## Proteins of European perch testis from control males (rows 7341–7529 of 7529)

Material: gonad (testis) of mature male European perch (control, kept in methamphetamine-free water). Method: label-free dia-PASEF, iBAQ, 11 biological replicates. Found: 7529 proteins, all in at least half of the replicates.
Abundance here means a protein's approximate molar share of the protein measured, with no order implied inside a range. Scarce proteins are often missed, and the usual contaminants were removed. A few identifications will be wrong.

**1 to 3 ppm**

| id | protein |
| --- | --- |
| A0A484C6N3 | C2 domain-containing protein |
| A0A484CAH5 | C2 domain-containing protein |
| A0A484CAP2 | Calponin-homology (CH) domain-containing protein |
| A0A484CFA3 | Fibronectin type-III domain-containing protein |
| A0A484CFE0 | C2H2-type domain-containing protein |
| A0A484CGF5 | UBC core domain-containing protein |
| A0A484CH49 | Ion transport domain-containing protein |
| A0A484CJ98 | Patatin-like phospholipase domain-containing protein 7 |
| A0A484CJH0 | E3 ubiquitin-protein ligase HERC1 |
| A0A484CL08 | TOG domain-containing protein |
| A0A484CQ53 | Tyrosine-protein kinase receptor |
| A0A484CU84 | CARMIL C-terminal domain-containing protein |
| A0A484CUP9 | ABC transporter domain-containing protein |
| A0A484CWL5 | Protocadherin Fat 4 |
| A0A484CZ09 | SZT2 subunit of KICSTOR complex |
| A0A484D0R3 | Dedicator of cytokinesis protein 7 |
| A0A484D1L5 | SLIT-ROBO Rho GTPase-activating protein 1 |
| A0A484D2I0 | Reelin |
| A0A484D360 | Alpha-protein kinase 3 |
| A0A484D4P9 | Transient receptor potential cation channel, subfamily M, member 1b |
| A0A484D864 | Protein kinase domain-containing protein |
| A0A484D9P4 | Maestro heat-like repeat-containing protein family member 1 |
| A0A484DDZ3 | HECT domain-containing protein |
| A0A484DH74 | Ig-like domain-containing protein |
| A0A484DHJ2 | SAM domain-containing protein |
| A0A484DHR3 | Down syndrome cell adhesion molecule b |
| A0A484DIC6 | Down syndrome cell adhesion molecule like 1 |
| A0A484DJH6 | Slit homolog 1b (Drosophila) |
| A0A484DKD9 | ABC transporter domain-containing protein |
| A0A484DKS1 | non-specific serine/threonine protein kinase |
| A0A484DL31 | Ankyrin-2-like |
| A0A484DM43 | Teneurin-3 |
| A0A484DNC5 | Bromodomain adjacent to zinc finger domain protein 2B-like |
| A0A6A5DP38 | Zinc finger homeobox protein 4 |
| A0A6A5DR73 | Rap-GAP domain-containing protein |
| A0A6A5DVL9 | Rho GTPase-activating protein 32 |
| A0A6A5E2C9 | RCR-type E3 ubiquitin transferase |
| A0A6A5E4Z1 | Polycystin-1-like |
| A0A6A5E630 | Uncharacterized protein |
| A0A6A5E7K5 | Nardilysin a (N-arginine dibasic convertase) |
| A0A6A5E8Y3 | protein-tyrosine-phosphatase |
| A0A6A5E9I3 | TNRC6 PABC binding domain-containing protein |
| A0A6A5EBR3 | Kielin/chordin-like protein |
| A0A6A5EBZ0 | protein-tyrosine-phosphatase |
| A0A6A5ECY9 | Multifunctional protein CAD |
| A0A6A5ED99 | Knl1 C-terminal RWD domain-containing protein |
| A0A6A5EEX8 | Dynein, axonemal, heavy chain 11 |
| A0A6A5EIC2 | Cardiomyopathy-associated protein 5 |
| A0A6A5EL42 | Vitellogenin domain-containing protein |
| A0A6A5ER86 | Polybromo 1, like |
| A0A6A5ERL8 | Vitellogenin domain-containing protein |
| A0A6A5ERV9 | Ryanodine receptor 3 |
| A0A6A5EWL5 | Mediator of RNA polymerase II transcription subunit 13 |
| A0A6A5EWN7 | Sortilin-related receptor |
| A0A6A5EZ20 | Receptor-type tyrosine-protein phosphatase F |
| A0A6A5F2F9 | Chorein N-terminal domain-containing protein |
| A0A6A5F3I9 | THAP-type domain-containing protein |
| A0A6A5F4E5 | VWFC domain-containing protein |
| A0A6A5F4P4 | peptide-O-fucosyltransferase |
| A0A6A5F6M3 | DNA polymerase epsilon catalytic subunit |
| A0A6A5F6U3 | Ubiquitinyl hydrolase 1 |
| A0A6A5F7G2 | FAT atypical cadherin 2 |
| A0A6A5F8G9 | ABC transporter domain-containing protein |
| A0A6A5FCA2 | SLIT-ROBO Rho GTPase-activating protein 3 |
| A0A6A5FEX1 | Inositol 1,4,5-trisphosphate receptor |
| A0A6A5FFM9 | Cadherin domain-containing protein |
| A0A6A5FIJ7 | CUB and sushi domain-containing protein 1 |
| A0A6A5FJE7 | Tyrosine-protein kinase receptor |
| A0A6A5FM33 | Protein kinase C-binding protein 1-like |
| A0A6A5FNL0 | Ubiquitin-like domain-containing protein |
| EPR50_G00006040 | Centromere protein F |
| EPR50_G00011370 | Myomesin 2a |
| EPR50_G00013070 | Myosin motor domain-containing protein |
| EPR50_G00014070 | Polycystin-1 |
| EPR50_G00017150 | Ligand-dependent nuclear receptor corepressor-like protein |
| EPR50_G00026120 | [histone H3]-lysine(4) N-methyltransferase |
| EPR50_G00029470 | Integrase catalytic domain-containing protein |
| EPR50_G00034730 | Retinoblastoma-like 1 (p107) |
| EPR50_G00044280 | E3 ubiquitin-protein ligase PDZRN3 |
| EPR50_G00046740 | Homeobox protein cut-like |
| EPR50_G00056440 | CHAT domain-containing protein |
| EPR50_G00056950 | Peptidase C80 domain-containing protein |
| EPR50_G00070450 | Vacuolar protein sorting-associated protein 13 DH-like domain-containing protein |
| EPR50_G00079050 | Cadherin EGF LAG seven-pass G-type receptor 3 |
| EPR50_G00079200 | Zinc finger piccolo-type domain-containing protein |
| EPR50_G00083460 | Bromo domain-containing protein |
| EPR50_G00093420 | protein-tyrosine-phosphatase |
| EPR50_G00100750 | RING-type E3 ubiquitin transferase |
| EPR50_G00113820 | Ig-like domain-containing protein |
| EPR50_G00113850 | Titin |
| EPR50_G00114980 | Centromere protein J C-terminal domain-containing protein |
| EPR50_G00119240 | Ig-like domain-containing protein |
| EPR50_G00121480 | Collagen alpha-3(VI) chain |
| EPR50_G00124260 | HP domain-containing protein |
| EPR50_G00125750 | Laminin subunit alpha-3 |
| EPR50_G00127340 | AAA+ ATPase domain-containing protein |
| EPR50_G00147890 | [histone H3]-lysine(4) N-methyltransferase |
| EPR50_G00148030 | Pericentrin/AKAP-450 centrosomal targeting domain-containing protein |
| EPR50_G00149380 | C2H2-type domain-containing protein |
| EPR50_G00150850 | Thrombospondin-like N-terminal domain-containing protein |
| EPR50_G00153640 | Myosin-9 |
| EPR50_G00161140 | Rab-GAP TBC domain-containing protein |
| EPR50_G00166510 | Cilia- and flagella-associated protein 44 |
| EPR50_G00167550 | Laminin G domain-containing protein |
| EPR50_G00167640 | EGF-like domain-containing protein |
| EPR50_G00171360 | Myb-like domain-containing protein |
| EPR50_G00180070 | Ryanodine receptor 2 |
| EPR50_G00182020 | SEC7 domain-containing protein |
| EPR50_G00184980 | CRAL-TRIO domain-containing protein |
| EPR50_G00185950 | Bromo domain-containing protein |
| EPR50_G00197340 | non-specific protein-tyrosine kinase |
| EPR50_G00199520 | Zonadhesin |
| EPR50_G00200930 | Mitogen-activated protein kinase binding protein 1 |
| EPR50_G00201100 | HEAT repeat-containing protein 5A |
| EPR50_G00206990 | Spectrin beta chain |
| EPR50_G00222490 | DNA-dependent protein kinase catalytic subunit |
| EPR50_G00238970 | UNC80 domain-containing protein |
| EPR50_G00239200 | Dystrophin |
| PFLUV_G00000250 | Myosin motor domain-containing protein |
| PFLUV_G00008910 | DNA polymerase theta |
| PFLUV_G00009890 | DUF4585 domain-containing protein |
| PFLUV_G00019410 | WW domain-containing protein |
| PFLUV_G00021110 | Nuclear mitotic apparatus protein 1 N-terminal hook domain-containing protein |
| PFLUV_G00024860 | Tower domain-containing protein |
| PFLUV_G00034130 | Usherin |
| PFLUV_G00036370 | BRCT domain-containing protein |
| PFLUV_G00036960 | Golgin subfamily B member 1-like |
| PFLUV_G00037000 | VLIG-type G domain-containing protein |
| PFLUV_G00038030 | Vacuolar protein sorting 13 homolog C |
| PFLUV_G00043310 | separase |
| PFLUV_G00054360 | Sema domain-containing protein |
| PFLUV_G00058700 | [histone H3]-lysine(4) N-methyltransferase |
| PFLUV_G00062660 | Laminin subunit beta-2-like |
| PFLUV_G00065170 | Hemicentin-2 |
| PFLUV_G00074040 | Fibrillar collagen NC1 domain-containing protein |
| PFLUV_G00079210 | Centrosomal protein of 192 kDa |
| PFLUV_G00095520 | Microtubule-associated protein 1A |
| PFLUV_G00100770 | FA complementation group I |
| PFLUV_G00106210 | Uncharacterized protein |
| PFLUV_G00106560 | Rab-GAP TBC domain-containing protein |
| PFLUV_G00108060 | Hemicentin-1 |
| PFLUV_G00108640 | RING-type E3 ubiquitin transferase |
| PFLUV_G00110320 | Unconventional myosin-IXb |
| PFLUV_G00127490 | Arf-GAP with Rho-GAP domain, ANK repeat and PH domain-containing protein 3 |
| PFLUV_G00127790 | NACHT domain-containing protein |
| PFLUV_G00135860 | Laminin subunit alpha-3 |
| PFLUV_G00139110 | DNA helicase |
| PFLUV_G00147360 | LIM domain only protein 7 |
| PFLUV_G00148260 | SH3 domain-containing protein |
| PFLUV_G00150250 | Ig-like domain-containing protein |
| PFLUV_G00150830 | Titin |
| PFLUV_G00150840 | Titin-like |
| PFLUV_G00155450 | C2H2-type domain-containing protein |
| PFLUV_G00158390 | Zinc finger protein 40 |
| PFLUV_G00159210 | SET domain-containing protein |
| PFLUV_G00159300 | HMG box domain-containing protein |
| PFLUV_G00168430 | Matrin-type domain-containing protein |
| PFLUV_G00172430 | C2H2-type domain-containing protein |
| PFLUV_G00172700 | non-specific serine/threonine protein kinase |
| PFLUV_G00199040 | Voltage-dependent N-type calcium channel subunit alpha |
| PFLUV_G00204300 | PID domain-containing protein |
| PFLUV_G00205230 | CHAT domain-containing protein |
| PFLUV_G00237690 | E3 ubiquitin-protein ligase |
| PFLUV_G00239460 | RING-type E3 ubiquitin transferase |
| PFLUV_G00240580 | Death domain-containing protein |
| PFLUV_G00243380 | Cadherin domain-containing protein |
| PFLUV_G00253880 | DNA-dependent protein kinase catalytic subunit |
| PFLUV_G00256890 | Extended synaptotagmin-2 |
| PFLUV_G00260290 | F-actin monooxygenase |
| PFLUV_G00264020 | Zinc finger piccolo-type domain-containing protein |
| PFLUV_G00266690 | protein-tyrosine-phosphatase |
| PFLUV_G00271280 | Doublecortin domain-containing protein |
| PFLUV_G00274030 | Cortactin-binding protein-2 N-terminal domain-containing protein |

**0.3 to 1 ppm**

| gene or accession | description |
| --- | --- |
| A0A484CVD9 | Protein kinase domain-containing protein |
| A0A484DGU2 | EGF-like domain-containing protein |
| EPR50_G00012230 | Dynein heavy chain domain-containing protein 1 |
| EPR50_G00067440 | AAA+ ATPase domain-containing protein |
| EPR50_G00068380 | Plectin-like |
| EPR50_G00079470 | Msx2-interacting protein |
| EPR50_G00170500 | PLAT domain-containing protein |
| EPR50_G00182130 | Spectrin beta chain |
| EPR50_G00207010 | Kinesin motor domain-containing protein |
| EPR50_G00209770 | Vitellogenin domain-containing protein |
| PFLUV_G00061090 | Cadherin EGF LAG seven-pass G-type receptor 3 |
| PFLUV_G00110140 | Obscurin-like |
| PFLUV_G00150350 | Titin |
| PFLUV_G00213830 | Calponin-homology (CH) domain-containing protein |
| PFLUV_G00215260 | Laminin subunit alpha-2 |
| PFLUV_G00215650 | Calponin-homology (CH) domain-containing protein |